Liver proteome of aged male mice after polypharmacy withdrawal compared with continued polypharmacy

Male C57BL/6J mice received five common drugs in their feed from 12 months of age: oxycodone, oxybutynin, citalopram, simvastatin and metoprolol. From 21 months, some were gradually taken off all drugs over about six weeks, while the rest continued. Livers were collected from both groups at 26 months. The comparison shows which liver changes caused by chronic polypharmacy are lost once the drugs are stopped.

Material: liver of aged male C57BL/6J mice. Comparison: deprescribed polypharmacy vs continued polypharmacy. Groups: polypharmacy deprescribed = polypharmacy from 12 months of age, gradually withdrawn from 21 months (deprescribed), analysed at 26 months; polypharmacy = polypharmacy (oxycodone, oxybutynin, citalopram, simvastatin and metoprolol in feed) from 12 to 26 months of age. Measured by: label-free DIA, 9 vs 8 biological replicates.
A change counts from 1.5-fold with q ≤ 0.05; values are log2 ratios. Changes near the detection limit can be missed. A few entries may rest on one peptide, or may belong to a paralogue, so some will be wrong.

Of 7612 proteins tested, none was higher and 18 lower in “polypharmacy deprescribed” than in “polypharmacy”.

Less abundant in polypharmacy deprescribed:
* Hmgcr  -4.6, 8/8 agree
* Cyp2b10  -4.3, 9/9 agree
* Sqle  -2.4, 9/9 agree
* Fdft1  -2.4, 9/9 agree
* Cyp2c55  -2.3, 9/9 agree
* Cyp51a1  -2.1, 9/9 agree
* Mvd  -2.0, 9/9 agree
* Idi1  -1.9, 9/9 agree
* Mvk  -1.8, 9/9 agree
* Dhcr7  -1.7, 9/9 agree
* Fdps  -1.6, 9/9 agree
* Lss  -1.4, 9/9 agree
* Aqp8  -1.3, 9/9 agree
* Rdh11  -1.3, 9/9 agree
* Oasl1  -1.2, 9/9 agree
* Lpin1  -1.1, 9/9 agree
* Cyp2j6  -1.1, 7/7 agree
* Scd1  -1.0, 9/9 agree

Livers of withdrawn mice have lower levels of cholesterol synthesis enzymes than mice still on the drugs, including Hmgcr, Sqle, Fdft1, Lss, Cyp51a1 and Mvd. This is consistent with removal of the statin-driven feedback. The drug-inducible P450s Cyp2b10 and Cyp2c55 are also lower, and the lipogenic enzymes Scd1 and Lpin1 decrease modestly.